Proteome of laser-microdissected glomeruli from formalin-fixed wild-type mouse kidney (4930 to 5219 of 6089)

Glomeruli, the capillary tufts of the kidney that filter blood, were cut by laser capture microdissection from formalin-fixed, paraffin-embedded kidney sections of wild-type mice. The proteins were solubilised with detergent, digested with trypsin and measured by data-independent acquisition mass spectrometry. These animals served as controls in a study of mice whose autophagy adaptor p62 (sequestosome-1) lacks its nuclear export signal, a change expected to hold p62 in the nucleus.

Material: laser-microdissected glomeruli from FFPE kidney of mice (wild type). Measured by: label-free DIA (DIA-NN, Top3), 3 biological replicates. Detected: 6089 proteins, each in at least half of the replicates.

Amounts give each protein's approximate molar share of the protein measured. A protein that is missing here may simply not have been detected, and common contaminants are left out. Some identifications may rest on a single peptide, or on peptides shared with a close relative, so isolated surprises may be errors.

gene,accession,protein,abundance (ppm),found_in
Gemin5,Q8BX17,Gem-associated protein 5,16,3/3
Cdc123,Q8CII2,Translation initiation factor eIF2 assembly protein,16,3/3
Cbs,Q91WT9,Cystathionine beta-synthase,15,3/3
Scnm1,Q8K136,Sodium channel modifier 1,15,3/3
Alox12,P39655,Polyunsaturated fatty acid lipoxygenase ALOX12,15,3/3
Mif4gd,Q3UBZ5,MIF4G domain-containing protein,15,3/3
Sos2,Q02384,Son of sevenless homolog 2,15,3/3
Hook1,Q8BIL5,Protein Hook homolog 1,15,3/3
Smcr8,Q3UMB5,Guanine nucleotide exchange protein SMCR8,15,2/3
Dnaja4,Q9JMC3,DnaJ homolog subfamily A member 4,15,3/3
Rnf170,Q8CBG9,E3 ubiquitin-protein ligase RNF170,15,3/3
Smarcad1,Q04692,SWI/SNF-related matrix-associated actin-dependent regulator of chromatin subfamily A containing DEAD/H box 1,15,3/3
Ints10,Q8K2A7,Integrator complex subunit 10,15,3/3
Ldb3,Q9JKS4,LIM domain-binding protein 3,15,2/3
Ndufa11,Q9D8B4,NADH dehydrogenase [ubiquinone] 1 alpha subcomplex subunit 11,15,3/3
Hspb8,Q9JK92,Heat shock protein beta-8,15,2/3
Rbm33,Q9CXK9,RNA-binding protein 33,15,3/3
Camlg,P49070,Guided entry of tail-anchored proteins factor CAMLG,15,3/3
Cep43,Q66JX5,Centrosomal protein 43,15,3/3
Slc35e1,Q8CD26,Solute carrier family 35 member E1,15,3/3
Gramd4,Q8CB44,GRAM domain-containing protein 4,15,3/3
Ube2j2,Q6P073,Ubiquitin-conjugating enzyme E2 J2,15,3/3
P01655,P01655,Ig kappa chain V-III region PC 7132,15,2/3
Upp1,P52624,Uridine phosphorylase 1,15,3/3
Tmt1b,Q9DD20,Thiol S-methyltransferase TMT1B,15,3/3
Fads1,Q920L1,Acyl-CoA (8-3)-desaturase,15,3/3
Vasn,Q9CZT5,Vasorin,15,3/3
Mdm1,Q9D067,Nuclear protein MDM1,15,3/3
Nup188,Q6ZQH8,Nucleoporin NUP188,15,3/3
Prps1,Q9D7G0,Ribose-phosphate pyrophosphokinase 1,15,3/3
Cop1,Q9R1A8,E3 ubiquitin-protein ligase COP1,15,2/3
F5,O88783,Coagulation factor V,15,3/3
Pias2,Q8C5D8,E3 SUMO-protein ligase PIAS2,15,3/3
Serpina3k,P07759,Serine protease inhibitor A3K,15,2/3
Rgl3,Q3UYI5,Ral guanine nucleotide dissociation stimulator-like 3,15,3/3
Wars2,Q9CYK1,"Tryptophan--tRNA ligase, mitochondrial",15,3/3
Myh4,Q5SX39,Myosin-4,15,3/3
Adamts5,Q9R001,A disintegrin and metalloproteinase with thrombospondin motifs 5,15,3/3
Senp3,Q9EP97,Sentrin-specific protease 3,15,3/3
Nudt2,P56380,Bis(5'-nucleosyl)-tetraphosphatase [asymmetrical],15,3/3
Zar1,Q80SU3,Zygote arrest protein 1,15,2/3
Ubl7,Q91W67,Ubiquitin-like protein 7,15,3/3
Polb,Q8K409,DNA polymerase beta,15,2/3
Helz2,E9QAM5,3'-5' exoribonuclease HELZ2,15,3/3
Ftsj3,Q9DBE9,pre-rRNA 2'-O-ribose RNA methyltransferase FTSJ3,15,3/3
Zfhx4/Zfhx3,Q9JJN2,Zinc finger homeobox protein 4,15,2/3
Plcd3,Q8K2J0,"1-phosphatidylinositol 4,5-bisphosphate phosphodiesterase delta-3",15,3/3
Rgn,Q64374,Regucalcin,15,2/3
Ncoa3,O09000,Nuclear receptor coactivator 3,15,3/3
Gmpr,Q9DCZ1,GMP reductase 1,15,2/3
Nbn,Q9R207,Nibrin,15,3/3
Ifitm2,Q99J93,Interferon-induced transmembrane protein 2,15,2/3
Reep3,Q99KK1,Receptor expression-enhancing protein 3,15,3/3
Rbpj,P31266,Recombining binding protein suppressor of hairless,15,2/3
Ankib1,Q6ZPS6,Ankyrin repeat and IBR domain-containing protein 1,15,3/3
Cdkn2aipnl,Q9D211,CDKN2AIP N-terminal-like protein,15,3/3
Mettl16,Q9CQG2,RNA N(6)-adenosine-methyltransferase METTL16,15,3/3
Sap18,O55128,Histone deacetylase complex subunit SAP18,15,3/3
Sptlc2,P97363,Serine palmitoyltransferase 2,15,2/3
Enpp5,Q9EQG7,Ectonucleotide pyrophosphatase/phosphodiesterase family member 5,15,2/3
Ankrd27,Q3UMR0,Ankyrin repeat domain-containing protein 27,15,2/3
Dynlt1,P51807,Dynein light chain Tctex-type 1,15,3/3
Anapc5,Q8BTZ4,Anaphase-promoting complex subunit 5,15,3/3
Wac,Q924H7,WW domain-containing adapter protein with coiled-coil,15,3/3
Atp1a2,Q6PIE5,Sodium/potassium-transporting ATPase subunit alpha-2,15,3/3
Slc26a4,Q9R155,Pendrin,15,3/3
D17h6s53e,Q9Z1R4,Uncharacterized protein C6orf47 homolog,15,3/3
Haus5,Q9D786,HAUS augmin-like complex subunit 5,15,3/3
Btd,Q8CIF4,Biotinidase,15,2/3
Heatr3,Q8BQM4,HEAT repeat-containing protein 3,15,3/3
Camkk2,Q8C078,Calcium/calmodulin-dependent protein kinase kinase 2,15,3/3
Kat6a,Q8BZ21,Histone acetyltransferase KAT6A,15,3/3
Ep400,Q8CHI8,E1A-binding protein p400,15,3/3
Spen,Q62504,Msx2-interacting protein,15,3/3
Vps72,Q62481,Vacuolar protein sorting-associated protein 72 homolog,15,2/3
Thoc3,Q8VE80,THO complex subunit 3,15,3/3
Tcaf2,Q921K8,TRPM8 channel-associated factor 2,15,3/3
Acot3,Q9QYR7,Acyl-coenzyme A thioesterase 3,15,3/3
Kdm5a,Q3UXZ9,Lysine-specific demethylase 5A,15,3/3
Nfrkb,Q6PIJ4,Nuclear factor related to kappa-B-binding protein,15,3/3
Habp4,Q9JKS5,Intracellular hyaluronan-binding protein 4,15,3/3
Sin3b,Q62141,Paired amphipathic helix protein Sin3b,15,3/3
Gorasp1,Q91X51,Golgi reassembly-stacking protein 1,15,3/3
Entpd2,O55026,Ectonucleoside triphosphate diphosphohydrolase 2,15,2/3
Trmt5,Q9D0C4,tRNA (guanine(37)-N(1))-methyltransferase,15,3/3
Rab17,P35292,Ras-related protein Rab-17,15,2/3
Hdac3,O88895,Histone deacetylase 3,15,3/3
Mpo,P11247,Myeloperoxidase,15,2/3
Ptdss1,Q99LH2,Phosphatidylserine synthase 1,15,3/3
Pacc1,Q9D771,Proton-activated chloride channel,15,3/3
Med15,Q924H2,Mediator of RNA polymerase II transcription subunit 15,15,2/3
Ints6l/Ints6,Q8BND4,Integrator complex subunit 6-like,15,3/3
Ctla2a,P12399,Protein CTLA-2-alpha,15,3/3
Helb,Q6NVF4,DNA helicase B,14,3/3
Alg9,Q8VDI9,"Alpha-1,2-mannosyltransferase ALG9",14,3/3
Fars2,Q99M01,"Phenylalanine--tRNA ligase, mitochondrial",14,3/3
Ulk3,Q3U3Q1,Serine/threonine-protein kinase ULK3,14,2/3
Gramd1b,Q80TI0,Protein Aster-B,14,3/3
Dlg3,P70175,Disks large homolog 3,14,3/3
Npc1,O35604,NPC intracellular cholesterol transporter 1,14,3/3
Ncdn,Q9Z0E0,Neurochondrin,14,3/3
Rreb1,Q3UH06,Ras-responsive element-binding protein 1,14,3/3
Pi4kb,Q8BKC8,Phosphatidylinositol 4-kinase beta,14,2/3
Shfl,Q8CAK3,Shiftless antiviral inhibitor of ribosomal frameshifting protein homolog,14,2/3
Esrra,O08580,Steroid hormone receptor ERR1,14,3/3
Thyn1,Q91YJ3,Thymocyte nuclear protein 1,14,3/3
Mios,Q8VE19,GATOR2 complex protein MIOS,14,3/3
Miga2,Q8BK03,Mitoguardin 2,14,3/3
Gpc6,Q9R087,Glypican-6,14,3/3
Slc20a2,Q80UP8,Sodium-dependent phosphate transporter 2,14,3/3
Med18,Q9CZ82,Mediator of RNA polymerase II transcription subunit 18,14,3/3
Crtc2,Q3U182,CREB-regulated transcription coactivator 2,14,3/3
Snrnp27,Q8K194,U4/U6.U5 small nuclear ribonucleoprotein 27 kDa protein,14,3/3
Megf8,P60882,Multiple epidermal growth factor-like domains protein 8,14,2/3
Phc3,Q8CHP6,Polyhomeotic-like protein 3,14,3/3
Ppp1r37,Q8BKR5,Protein phosphatase 1 regulatory subunit 37,14,3/3
Sgip1,Q8VD37,SH3-containing GRB2-like protein 3-interacting protein 1,14,3/3
Itih5,Q8BJD1,Inter-alpha-trypsin inhibitor heavy chain H5,14,3/3
Treh,Q9JLT2,Trehalase,14,2/3
Ctcf,Q61164,Transcriptional repressor CTCF,14,2/3
Ythdc1,E9Q5K9,YTH domain-containing protein 1,14,3/3
Arfip2,Q8K221,Arfaptin-2,14,3/3
H2-DMb1,P35737,"Class II histocompatibility antigen, M beta 1 chain",14,3/3
Snrk,Q8VDU5,SNF-related serine/threonine-protein kinase,14,3/3
Pm20d1,Q8C165,N-fatty-acyl-amino acid synthase/hydrolase PM20D1,14,3/3
Man1b1,A2AJ15,"Endoplasmic reticulum mannosyl-oligosaccharide 1,2-alpha-mannosidase",14,2/3
Tbc1d20,Q9D9I4,TBC1 domain family member 20,14,3/3
Sh3bp5l,Q99LH9,SH3 domain-binding protein 5-like,14,3/3
Tyw1,Q8BJM7,S-adenosyl-L-methionine-dependent tRNA 4-demethylwyosine synthase TYW1,14,3/3
Akap8l,Q9R0L7,A-kinase anchor protein 8-like,14,3/3
Bspry,Q80YW5,B box and SPRY domain-containing protein,14,2/3
Cdk2ap2/Cdk2ap1,Q9CPY4,Cyclin-dependent kinase 2-associated protein 2,14,2/3
Micall1,Q8BGT6,MICAL-like protein 1,14,3/3
Nedd1,P33215,Protein NEDD1,14,3/3
Psmg1,Q9JK23,Proteasome assembly chaperone 1,14,3/3
Mrps21,P58059,Small ribosomal subunit protein bS21m,14,2/3
Pold3,Q9EQ28,DNA polymerase delta subunit 3,14,2/3
Rictor,Q6QI06,Rapamycin-insensitive companion of mTOR,14,3/3
Prkag2,Q91WG5,5'-AMP-activated protein kinase subunit gamma-2,14,2/3
Mlst8,Q9DCJ1,Target of rapamycin complex subunit LST8,14,3/3
Lgals8,Q9JL15,Galectin-8,14,3/3
Flad1,Q8R123,FAD synthase,14,3/3
Smpd1,Q04519,Sphingomyelin phosphodiesterase,14,3/3
Masp1,P98064,Mannan-binding lectin serine protease 1,14,3/3
Coq8b,Q566J8,"Atypical kinase COQ8B, mitochondrial",14,3/3
Cd99,Q8VCN6,CD99 antigen,14,2/3
Serpine2,Q07235,Glia-derived nexin,14,3/3
G6pc1,P35576,Glucose-6-phosphatase catalytic subunit 1,14,2/3
Nelfe,P19426,Negative elongation factor E,14,3/3
Osbpl10,S4R1M9,Oxysterol-binding protein-related protein 10,14,3/3
Nelfcd,Q922L6,Negative elongation factor D,14,3/3
Pank1,Q8K4K6,Pantothenate kinase 1,14,2/3
Edem3,Q2HXL6,ER degradation-enhancing alpha-mannosidase-like protein 3,14,3/3
Bysl,O54825,Bystin,14,3/3
Rab11fip1,Q9D620,Rab11 family-interacting protein 1,14,3/3
Tdrd7,Q8K1H1,Tudor domain-containing protein 7,14,3/3
Tmem176a,Q9DCS1,Transmembrane protein 176A,14,3/3
Tmem260,Q8BMD6,Protein O-mannosyl-transferase TMEM260,14,3/3
Eif4e2,Q8BMB3,Eukaryotic translation initiation factor 4E type 2,14,3/3
Sipa1l1,Q8C0T5,Signal-induced proliferation-associated 1-like protein 1,14,3/3
Igf1r,Q60751,Insulin-like growth factor 1 receptor,14,3/3
Ttc21b,Q0HA38,Tetratricopeptide repeat protein 21B,14,2/3
Pcdhb14,Q6PB90,Protocadherin beta-14,14,3/3
Guf1,Q8C3X4,"Translation factor Guf1, mitochondrial",14,3/3
Gpam,Q61586,"Glycerol-3-phosphate acyltransferase 1, mitochondrial",14,3/3
Cyyr1,Q8VIH7,Cysteine and tyrosine-rich protein 1,14,2/3
Kmt2d,Q6PDK2,Histone-lysine N-methyltransferase 2D,14,3/3
Nol9,Q3TZX8,Polynucleotide 5'-hydroxyl-kinase NOL9,14,3/3
Ubtd2,Q6PGH0,Ubiquitin domain-containing protein 2,14,3/3
Atp1b3,P97370,Sodium/potassium-transporting ATPase subunit beta-3,14,3/3
Lsg1,Q3UM18,Large subunit GTPase 1 homolog,14,3/3
Brap,Q99MP8,BRCA1-associated protein,14,3/3
Timm29,Q8BGX2,Mitochondrial import inner membrane translocase subunit Tim29,14,3/3
Rp2,Q9EPK2,Protein XRP2,14,3/3
Lsr,Q99KG5,Lipolysis-stimulated lipoprotein receptor,14,3/3
Etnk1,Q9D4V0,Ethanolamine kinase 1,14,3/3
Dnajc5,P60904,DnaJ homolog subfamily C member 5,14,3/3
Stfa2,P35174,Stefin-2,14,2/3
Smad1/Smad5,P70340,Mothers against decapentaplegic homolog 1,14,2/3
Smg1,Q8BKX6,Serine/threonine-protein kinase SMG1,14,3/3
Ntpcr,Q9CQA9,Cancer-related nucleoside-triphosphatase homolog,14,3/3
Map3k3,Q61084,Mitogen-activated protein kinase kinase kinase 3,14,2/3
Pdcd11,Q6NS46,Protein RRP5 homolog,14,3/3
Nexn,Q7TPW1,Nexilin,14,2/3
Mvk,Q9R008,Mevalonate kinase,14,3/3
Rbbp5,Q8BX09,Retinoblastoma-binding protein 5,14,3/3
Tbx2,Q60707,T-box transcription factor TBX2,14,3/3
Tmem87a,Q8BXN9,Transmembrane protein 87A,14,2/3
Cisd3,B1AR13,"CDGSH iron-sulfur domain-containing protein 3, mitochondrial",14,3/3
Ythdf2,Q91YT7,YTH domain-containing family protein 2,14,3/3
Atad2,Q8CDM1,ATPase family AAA domain-containing protein 2,14,2/3
Hmgn3,Q9DCB1,High mobility group nucleosome-binding domain-containing protein 3,14,3/3
Trpm4,Q7TN37,Transient receptor potential cation channel subfamily M member 4,14,3/3
Eif2ak4,Q9QZ05,eIF-2-alpha kinase GCN2,14,3/3
Rufy2,Q8R4C2,RUN and FYVE domain-containing protein 2,14,3/3
Ddx27,Q921N6,Probable ATP-dependent RNA helicase DDX27,14,3/3
Eed,Q921E6,Polycomb protein EED,14,3/3
Nfyc,P70353,Nuclear transcription factor Y subunit gamma,14,3/3
Pomp,Q9CQT5,Proteasome maturation protein,14,3/3
Tmem259,Q8CIV2,Membralin,14,3/3
Elmo3,Q8BYZ7,Engulfment and cell motility protein 3,14,3/3
Uqcc2,Q9CQY6,Ubiquinol-cytochrome c reductase complex assembly factor 2,14,2/3
Gas6,Q61592,Growth arrest-specific protein 6,14,3/3
Gpt2,Q8BGT5,Alanine aminotransferase 2,14,2/3
Dync1i1,O88485,Cytoplasmic dynein 1 intermediate chain 1,14,3/3
Bop1,P97452,Ribosome biogenesis protein BOP1,14,3/3
Cdc26,Q99JP4,Anaphase-promoting complex subunit CDC26,14,3/3
Svip,Q3UZP4,Small VCP/p97-interacting protein,14,3/3
Pigk,Q9CXY9,GPI-anchor transamidase,14,2/3
Noc2l,Q9WV70,Nucleolar complex protein 2 homolog,14,2/3
Mrpl44,Q9CY73,Large ribosomal subunit protein mL44,14,2/3
Rnf185,Q91YT2,E3 ubiquitin-protein ligase RNF185,14,3/3
Maob,Q8BW75,Amine oxidase [flavin-containing] B,13,2/3
Atp9b,P98195,Probable phospholipid-transporting ATPase IIB,13,3/3
Metap1d,Q9CPW9,"Methionine aminopeptidase 1D, mitochondrial",13,2/3
Nfat5,Q9WV30,Nuclear factor of activated T-cells 5,13,3/3
Pola2,P33611,DNA polymerase alpha subunit B,13,2/3
Ssr3,Q9DCF9,Translocon-associated protein subunit gamma,13,3/3
Nsd3,Q6P2L6,Histone-lysine N-methyltransferase NSD3,13,3/3
Dpys,Q9EQF5,Dihydropyrimidinase,13,2/3
Nhp2,Q9CRB2,H/ACA ribonucleoprotein complex subunit 2,13,3/3
Znf451,Q8C0P7,E3 SUMO-protein ligase ZNF451,13,3/3
Meis2/Meis1/Meis3,P97367,Homeobox protein Meis2,13,2/3
Tmem11,Q8BK08,"Transmembrane protein 11, mitochondrial",13,2/3
Tacc2,Q9JJG0,Transforming acidic coiled-coil-containing protein 2,13,3/3
Spry4,Q9WTP2,Protein sprouty homolog 4,13,3/3
Ndufaf5,A2APY7,"Arginine-hydroxylase NDUFAF5, mitochondrial",13,3/3
Ube2o,Q6ZPJ3,(E3-independent) E2 ubiquitin-conjugating enzyme UBE2O,13,3/3
Ppl,Q9R269,Periplakin,13,2/3
Prkd2/Prkd3,Q8BZ03,Serine/threonine-protein kinase D2,13,3/3
Gpr107,Q8BUV8,Protein GPR107,13,3/3
Slc25a25,A2ASZ8,Mitochondrial adenyl nucleotide antiporter SLC25A25,13,2/3
Akap10,O88845,"A-kinase anchor protein 10, mitochondrial",13,3/3
Ppp1r1a,Q9ERT9,Protein phosphatase 1 regulatory subunit 1A,13,3/3
Dbp,Q60925,D site-binding protein,13,3/3
Apoc1,P34928,Apolipoprotein C-I,13,2/3
H2bc18,Q64525,Histone H2B type 2-B,13,2/3
Osbpl2,Q8BX94,Oxysterol-binding protein-related protein 2,13,3/3
Kl,O35082,Klotho,13,3/3
Trappc5,Q9CQA1,Trafficking protein particle complex subunit 5,13,3/3
Smn1,P97801,Survival motor neuron protein,13,3/3
Fam83h,Q148V8,Protein FAM83H,13,3/3
Dop1b,Q3UHQ6,Protein DOP1B,13,3/3
Avpr1a,Q62463,Vasopressin V1a receptor,13,2/3
Hhatl,Q9D1G3,Protein-cysteine N-palmitoyltransferase HHAT-like protein,13,2/3
Cdc23,Q8BGZ4,Cell division cycle protein 23 homolog,13,3/3
Cntrob,Q8CB62,Centrobin,13,2/3
Surf1,P09925,Surfeit locus protein 1,13,2/3
Brd9,Q3UQU0,Bromodomain-containing protein 9,13,3/3
Atf7,Q8R0S1,Cyclic AMP-dependent transcription factor ATF-7,13,3/3
Stxbp4,Q9WV89,Syntaxin-binding protein 4,13,2/3
Mettl13,Q91YR5,eEF1A lysine and N-terminal methyltransferase,13,3/3
Spon1,Q8VCC9,Spondin-1,13,2/3
Smg9,Q9DB90,Nonsense-mediated mRNA decay factor SMG9,13,3/3
Naa25,Q8BWZ3,"N-alpha-acetyltransferase 25, NatB auxiliary subunit",13,3/3
Sec14l1,A8Y5H7,SEC14-like protein 1,13,3/3
Mtnd4,P03911,NADH-ubiquinone oxidoreductase chain 4,13,3/3
Mrpl14,Q9D1I6,Large ribosomal subunit protein uL14m,13,2/3
Grb7,Q03160,Growth factor receptor-bound protein 7,13,3/3
Fam117b,Q3U3E2,Protein FAM117B,13,3/3
Wfikkn2,Q7TQN3,"WAP, Kazal, immunoglobulin, Kunitz and NTR domain-containing protein 2",13,3/3
Ptk2b,Q9QVP9,Protein-tyrosine kinase 2-beta,13,3/3
Cep131,Q62036,Centrosomal protein of 131 kDa,13,3/3
Cgref1,Q8R1U2,Cell growth regulator with EF hand domain protein 1,13,2/3
Hgh1,Q8C3I8,Protein HGH1 homolog,13,3/3
Mgat5,Q8R4G6,"Alpha-1,6-mannosylglycoprotein 6-beta-N-acetylglucosaminyltransferase A",13,3/3
Ints9,Q8K114,Integrator complex subunit 9,13,2/3
Chid1,Q922Q9,Chitinase domain-containing protein 1,13,3/3
Nfyb,P63139,Nuclear transcription factor Y subunit beta,13,2/3
Stat2,Q9WVL2,Signal transducer and activator of transcription 2,13,3/3
Nsmce3,Q9CPR8,Non-structural maintenance of chromosomes element 3 homolog,13,2/3
F8a1,Q00558,40-kDa huntingtin-associated protein,13,3/3
Mmp2,P33434,72 kDa type IV collagenase,13,3/3
Dcun1d3,Q8K0V2,DCN1-like protein 3,13,2/3
Q9D7E4,Q9D7E4,UPF0449 protein C19orf25 homolog,13,3/3
Slc33a1,Q99J27,Acetyl-coenzyme A transporter 1,13,3/3
Dpp9,Q8BVG4,Dipeptidyl peptidase 9,13,3/3
Emc8,O70378,ER membrane protein complex subunit 8,13,3/3
Rarres2,Q9DD06,Retinoic acid receptor responder protein 2,13,2/3
Icoslg,Q9JHJ8,ICOS ligand,13,2/3
R3hcc1l,Q8BJM3,Coiled-coil domain-containing protein R3HCC1L,13,3/3
Rgl2,Q61193,Ral guanine nucleotide dissociation stimulator-like 2,13,3/3
Abca7,Q91V24,ATP-binding cassette sub-family A member 7,13,3/3
Fn3krp,Q8K274,Ketosamine-3-kinase,13,3/3
Foxc1,Q61572,Forkhead box protein C1,13,3/3
Colec10,Q8CF98,Collectin-10,13,2/3
Gnpda2,Q9CRC9,Glucosamine-6-phosphate deaminase 2,13,2/3
Mapre2,Q8R001,Microtubule-associated protein RP/EB family member 2,13,3/3
Stx16,Q8BVI5,Syntaxin-16,13,3/3
Dcp1a,Q91YD3,mRNA-decapping enzyme 1A,13,3/3